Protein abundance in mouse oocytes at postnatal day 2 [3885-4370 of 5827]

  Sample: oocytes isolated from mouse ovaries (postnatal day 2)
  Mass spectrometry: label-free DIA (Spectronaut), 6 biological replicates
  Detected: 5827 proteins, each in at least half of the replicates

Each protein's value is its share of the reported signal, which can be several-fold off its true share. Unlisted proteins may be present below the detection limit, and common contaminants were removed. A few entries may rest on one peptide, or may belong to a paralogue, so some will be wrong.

symbol	amount (ppm)
Noc3l	20
Nsmce3	20
Ston2	20
Gucy2e	20
Pdia5	20
Atg2a	20
Dhrsx	20
Gm32717	20
Dpp9	20
Ubxn6	20
Manf	20
Rida	20
Kif11	20
Mdm4	20
Taf6l	20
Isg20l2	20
Mtif2	20
Slbp	20
Psme1	20
Ercc6l	20
Adat2	20
Gnpnat1	20
Eif2ak4	20
M1ap	20
Riox1	20
Pank4	20
Wdhd1	20
Anapc1	20
Pwp2	20
Dgat1	19
Ero1b	19
Gba1	19
Rock1	19
Astl	19
Psat1	19
Rnf34	19
Hprt1	19
Pan3	19
Vps16	19
Rbbp5	19
Ttc27	19
Usp30	19
Atl2	19
Dtd1	19
Gm14692	19
Rpl22l1	19
Tsga8	19
Galnt17	19
Tbl3	19
Ccdc93	19
Tbc1d1	19
Rraga	19
Gemin7	19
Lsg1	19
Wwc2	19
Gm17949	19
Cxxc1	19
Rbpms	19
Tmem87a	19
Mcu	19
Adamtsl1	19
Kpna7	19
Mrpl55	19
Polr2h	19
Ap3m2	19
Lpin3	19
Asph	19
Ube2q2	19
Lrba	19
Atp11b	19
Lias	19
Nck2	19
Epn2	19
Mterf4	19
Nufip2	19
Rprd1b	19
Galm	19
Atad2	19
Apoe	19
Dusp22	19
Mavs	19
Mycbp2	19
Mmab	19
Mrpl34	19
Hpcal1	19
Bcs1l	19
Toe1	19
Rhbdf2	19
Cyld	19
Wdr3	19
Dido1	19
Noct	19
Cpd	19
Heatr5a	19
Nbeal1	19
Vps50	19
Rab25	19
Esco2	19
Gins4	19
Pms2	19
Gla	19
Neurl4	19
Snf8	19
Ubr7	19
Sh3kbp1	19
Zcrb1	19
Zfp217	19
Brd4	19
Gpcpd1	19
Rbm33	19
Dnaja4	19
Slc35a2	18
Crip2	18
Acot2	18
Stk4	18
Ppt1	18
Akap11	18
Dnajc16	18
Dus3l	18
Pld1	18
Actr8	18
Lin7b	18
Ints7	18
Mettl13	18
Ercc6	18
Snx11	18
Pten	18
Crb3	18
Gm11639	18
Polr3e	18
Ncstn	18
Pex6	18
Hdac1	18
Prorsd1	18
Ark2n	18
Pou2f1	18
Cox18	18
Selenok	18
Tanc1	18
Fscn1	18
Nhej1	18
Bicd2	18
Tep1	18
Dpp7	18
Nmd3	18
Rad1	18
Gga1	18
Coro7	18
Aen	18
Uros	18
Fhit	18
Rela	18
Brd2	18
Terf1	18
Casc3	18
Naa40	18
Nprl3	18
Rbm27	18
Dbndd1	18
Rbm22	18
Stk33	18
Gsta4	18
Trio	18
Coq8b	18
Zc3h18	18
Nbn	18
Ftsj1	18
Jade3	18
Tssc4	18
Rps6kb2	18
Stx2	18
Ppp2r5d	18
Alkbh7	18
Atg9a	18
Mgat4a	18
Fam118b	18
Orc1	18
Cdc16	18
Selenbp1	18
Mtus1	18
Mboat2	18
Nit2	18
Snap29	18
Icmt	18
Dcp1a	18
Pla2g6	18
Tcn2	18
Dnajb11	18
Polr3f	18
Xpc	17
Med23	17
Keap1	17
F8a1	17
Sdhc	17
Pbrm1	17
Ddx18	17
Fam177a1	17
Bms1	17
Phax	17
Papln	17
Med29	17
Pank1	17
Rbm44	17
Anks1b	17
Fasn	17
Pgm2	17
Echdc2	17
Rbm19	17
Parpbp	17
Kbtbd8	17
Mzt2	17
Casp9	17
Sfswap	17
Usp32	17
Bloc1s2	17
Alg2	17
Syf2	17
Asap1	17
Chchd1	17
Gss	17
Q9CWU4	17
Gatb	17
Tmed2	17
Ptprq	17
Polr3c	17
Sdad1	17
Lyrm1	17
Comtd1	17
Nlrp9b	17
Rps19bp1	17
Slc7a6os	17
Ncaph	17
Nme3	17
H2-Aa	17
Psme4	17
Ift172	17
E330021D16Rik	17
Pom121	17
Chchd4	17
Ergic2	17
Dcaf11	17
Ctu2	17
Anxa4	17
Nedd1	17
Secisbp2	17
Nit1	17
Actr1b	17
Hdhd2	17
Cnbd1	17
Hexim2	17
Ddx59	17
Rabl6	17
Eri3	17
Pex14	17
Gdf9	17
Adat3	17
Ate1	17
Hexim1	17
Smg9	17
Med31	17
Tab3	17
Pfkp	17
Ube2g2	17
Mark1	17
Nsrp1	17
Commd1	17
Uqcc5	17
Dhx37	17
Kdf1	17
Dync1li2	17
Fars2	17
Ddx10	17
Trim33	17
Pcnt	17
Lrr1	17
Setd6	17
Mta2	17
Pds5b	17
Snrnp27	17
Sumf2	16
Nup153	16
Mrpl33	16
Arhgef28	16
Kiaa1328	16
Utp6	16
Pomt2	16
Pes1	16
Btrc	16
Dpy19l1	16
Camlg	16
Garnl3	16
Wdr6	16
Fig4	16
Ccdc112	16
Yy1	16
Klhl12	16
Fam120c	16
Gins2	16
Chek2	16
Zc3hc1	16
Smdt1	16
Tlr4	16
Nnt	16
Rbm28	16
L3mbtl2	16
Lmf2	16
Fkbpl	16
Ap1s2	16
Gnas	16
Tbc1d17	16
Mrpl44	16
Pla2g4c	16
Ptcd2	16
Gulo	16
Cox15	16
Numb	16
Slc44a1	16
Rcor3	16
Faah	16
Spag9	16
Trappc11	16
Rusf1	16
Sfxn5	16
Ptprf	16
Cox20	16
Scaf8	16
Sdf2	16
Slc4a1ap	16
Agps	16
Ano1	16
Nars2	16
Kdm5b	16
Galnt1	16
Arhgap4	16
Ctu1	16
Otud4	16
Trim41	16
Klhdc10	16
Limk1	16
Zmym1	16
Rnaseh2a	16
Clec16a	16
Pcid2	16
Maco1	16
Paf1	16
Emg1	16
Mrto4	16
Dmap1	16
Upf3b	16
Eps15	16
Pde4dip	16
Anapc13	16
Tes	16
Ddx24	15
Dennd4c	15
Shq1	15
Rdh13	15
Nudt17	15
Bsg	15
Myo9b	15
Trmt2a	15
Aldh1a1	15
Pole4	15
Pop7	15
Polr1h	15
Plekha5	15
Srek1	15
Wdr74	15
Scp2	15
Fam210a	15
Tmem14c	15
Dnlz	15
Sult1c1	15
Pttg1ip	15
Rrm2b	15
Rnf5	15
Naxd	15
Brca1	15
Cnot6l	15
Rimklb	15
Timeless	15
Rnf216	15
Dnajb6	15
Osbpl10	15
Bcar1	15
C2cd5	15
Naa11	15
Malrd1	15
Map3k6	15
Sh3gl3	15
Tsen2	15
Med28	15
Usp28	15
Tsen34	15
Stxbp1	15
Sac3d1	15
Mcmbp	15
E0CYV9	15
Rasal2	15
Taf5	15
Gamt	15
Slc2a1	15
Cetn3	15
Arpc1b	15
Blmh	15
Minpp1	15
Ints1	15
Hmgn1	15
Lemd3	15
Miox	15
Hells	15
Ckap2	15
Eif1a	15
Vps11	15
Smpd1	15
Stom	15
Wdr4	15
Dbndd2	15
Hdhd3	15
Timm22	15
Magi1	15
Cyct	15
Rab12	15
Dnajb12	15
Txn2	15
Pfkfb2	15
Serinc1	15
Ppp1r12b	15
Septin3	15
Nckipsd	15
Akap1	15
Pde3a	14
Trank1	14
Tbc1d22b	14
Rbm42	14
Mertk	14
9530053A07Rik	14
Klhl13	14
Saal1	14
Auts2	14
Golgb1	14
Cyhr1	14
Mesd	14
Stag3	14
Nxn	14
Gins1	14
Dalrd3	14
Znf451	14
Iws1	14
Hps6	14
Dph6	14
Cfap410	14
Slco5a1	14
Snx30	14
Khdc1c	14
Heatr5b	14
Ulk2	14
Gsr	14
Tktl2	14
Uhrf1bp1	14
Polr1d	14
Vps13a	14
Fryl	14
Exoc3	14
Bmp2k	14
Fubp3	14
Rab39b	14
Zfp512b	14
Ppp1r2	14
Rrp7a	14
Lmf1	14
Gpatch8	14
Katna1	14
Marcks	14
Nfx1	14
Znf654	14
Herc2	14
Tatdn2	14
Fhod3	14
Xlr4a	14
Pef1	14
Rtf2	14
Rab3il1	14
Atp6v0a4	14
Uxs1	14
Ints3	14